# Mus musculus Folr1 (Folate receptor alpha) [P35846]

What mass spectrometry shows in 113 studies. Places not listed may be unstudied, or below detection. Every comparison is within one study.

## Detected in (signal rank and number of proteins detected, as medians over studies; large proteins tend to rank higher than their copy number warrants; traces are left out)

seminal vesicle fluid | rank 120 of 530 (2 studies, 45 to 190)
microglia | rank 450 of 7000 (3 studies, 330 to 3200)
urine | rank 190 of 640 (3 studies, 94 to 470)
renal proximal tubule cells | rank 520 of 2000 (1 study)
saliva | rank 730 of 2700 (1 study)
kidney tubules | rank 1100 of 6100 (2 studies, 690 to 1500)
morula | rank 840 of 3300 (1 study)
kidney | rank 1100 of 5100 (23 studies, middle half 950 to 1700)
kidney cortex | rank 740 of 1700 (1 study)
blastocyst | rank 1100 of 3100 (2 studies, 790 to 1300)
sperm | rank 1300 of 4600 (2 studies, 1100 to 1500)
glomerulus | rank 1400 of 4100 (4 studies, 1100 to 2400)
podocytes | rank 1900 of 7400 (1 study)
cerebrospinal fluid | rank 1000 of 1800 (1 study)
submandibular gland | rank 1600 of 3900 (1 study)
lung fibroblasts | rank 2300 of 7100 (1 study)
lens fiber cells | rank 1300 of 2300 (1 study)
testis | rank 2300 of 5900 (5 studies, 1500 to 2900)
ovary | rank 2500 of 5900 (1 study)
kidney glomerulus | rank 3100 of 8800 (1 study)
lens | rank 1900 of 3100 (2 studies, 1700 to 2000)
brain endothelial cells | rank 2700 of 5500 (3 studies, 2400 to 2800)
sublingual gland | rank 2300 of 3900 (1 study)
retina | rank 3000 of 6100 (3 studies, 2000 to 4200)
pericytes | rank 2900 of 5000 (1 study)
embryonic stem cells | rank 2900 of 5100 (18 studies, middle half 1800 to 3200)
pluripotent stem cells | rank 3500 of 7000 (1 study)
pancreatic islets | rank 3300 of 5900 (3 studies, 870 to 4300)
hippocampus | rank 3300 of 5100 (6 studies, 990 to 4400)
neural retina | rank 3700 of 6200 (2 studies, 2800 to 4600)
cerebral cortex | rank 4500 of 8600 (1 study)
embryo | rank 3800 of 5700 (1 study)
CGR8 cells | rank 4100 of 6000 (1 study)
cultured microglia | rank 4700 of 7000 (1 study)
glomeruli | rank 5900 of 9700 (1 study)
hepatoma cells | rank 5600 of 8600 (1 study)
visceral adipose tissue | rank 6100 of 8700 (1 study)

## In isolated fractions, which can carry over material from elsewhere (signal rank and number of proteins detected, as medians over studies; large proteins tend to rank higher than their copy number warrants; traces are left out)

embryonic stem cells, cell surface | rank 110 of 1000 (1 study)
testis, extracellular vesicles | rank 110 of 500 (1 study)
kidney, integral membranes | rank 340 of 1700 (1 study)
kidney, extracted fraction | rank 400 of 2300 (1 study)
GT1-7 cells, light organelle pellet | rank 540 of 3500 (1 study)
kidney, nuclear extract | rank 1100 of 7200 (1 study)
mesothelial cells, membranes | rank 1100 of 6000 (1 study)
GT1-7 cells, mitochondria | rank 980 of 3400 (1 study)
hippocampus, synaptosomes | rank 2200 of 8100 (1 study)
hippocampus, cytosol | rank 2200 of 7800 (1 study)
brain microvessels, microvascular fragments | rank 2600 of 9100 (1 study)

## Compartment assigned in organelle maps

plasma membrane | E14TG2a cells

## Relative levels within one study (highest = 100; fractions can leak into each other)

kidney 100, brain 12, liver 6
kidney 100
microglia 100, cultured microglia 32

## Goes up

blastocysts from C57BL/6J female x PWK/PhJ male mice, cultured in vitro from 8-cell embryos vs full-grown oocytes of C57BL/6J female mice | blastocyst vs full-grown oocyte | quantified only in Blastocyst (n=2)
mouse E14Tg2a embryonic stem cells | epiblast-like stem cells (72 h) vs 2iL ground state | 4.3× (n=3)
mouse E14Tg2a embryonic stem cells | 2iL to serum/LIF for 1 day vs 2iL | 6.1× (n=3)
mouse E14Tg2a embryonic stem cells | 2iL to serum/LIF for 3 days vs 2iL | 3.8× (n=3)
46C mouse embryonic stem cells | 2i + LIF medium vs serum + LIF medium | 1.6× (n=2)
mouse CCE embryonic stem cells | Lsd1 knockout vs wild type | 1.5× (n=4)
epiblast-like cells differentiated for 48 h from mouse J1 embryonic stem cells vs naive mouse J1 embryonic stem cells cultured in 2i/LIF | epiblast-like cells (48 h differentiation) vs naive embryonic stem cells, both wild type | 2.2× (n=3)
kidney of C57BL/6J mice | 4 weeks vs 1 week of age | 2.3× (n=10)
whole lenses of postnatal day 1 C57BL/6J mice vs whole lenses of embryonic day 15.5 C57BL/6J mice | postnatal day 1 vs embryonic day 15.5, wild type | 1.8× (n=3)
whole lenses of postnatal day 30 C57BL/6J mice vs whole lenses of postnatal day 1 C57BL/6J mice | postnatal day 30 vs postnatal day 1, wild type | 1.5× (n=3)
mouse MH22a hepatoma cells | tirapazamine-resistant subline (kept in 5 µM tirapazamine) vs parental line | 2.8× (n=3)
testis of six-week-old male C57 mice | NHWD870 (4 mg/kg, 3 weeks) vs untreated | 1.4× (n=3)

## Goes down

female 1.8 XX mouse embryonic stem cells | XO vs XX wild type | 1.5× (n=6)
mouse CCE embryonic stem cells | wild-type LSD1 rescue vs Lsd1 knockout | 1.6× (n=4)
mouse CCE embryonic stem cells | catalytic-mutant LSD1 (A540E/K662A) rescue vs Lsd1 knockout | 1.7× (n=4)
mouse embryonic stem cell-derived gastruloids | 72 h vs 0 h | quantified only in 0 h (n=3)
mouse embryonic stem cell-derived gastruloids | 96 h vs 0 h | quantified only in 0 h (n=3)
mouse embryonic stem cell-derived gastruloids | 120 h vs 0 h | quantified only in 0 h (n=3)
kidney of adult mice | unilateral ureteral obstruction vs sham operation | 7.3× (n=5)
kidney of adult male C57BL/6 mice | sepsis-associated acute kidney injury vs sepsis without kidney injury, both 24 h after LPS | 1.7× (n=6)
kidney of male mice | ischemia-reperfusion injury vs sham, both on methionine-deprived diet | 1.6× (n=3)
pancreatic islets of female mice | beta-cell Vps41 knockout vs floxed control | 1.7× (n=3)

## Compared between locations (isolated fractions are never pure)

Mus musculus | brain capillary fraction vs whole brain lysate | 4.7× higher (n=4)
Mus musculus | isolated brain endothelial cells vs full brain tissue | quantified only in Brain endothelial cells (n=4)
Mus musculus | kidney vs brain | 8× higher (n=2)
Mus musculus nuclear extract | kidney vs liver, ZT4 | quantified only in Kidney ZT4 (n=3)
Mus musculus nuclear extract | kidney vs liver, ZT7 | quantified only in Kidney ZT7 (n=3)
Mus musculus nuclear extract | kidney vs liver, ZT10 | quantified only in Kidney ZT10 (n=3)
Mus musculus | lung vs kidney | quantified only in kidney (n=3)
Mus musculus | podocytes vs endothelial cells | quantified only in podocyte (n=5)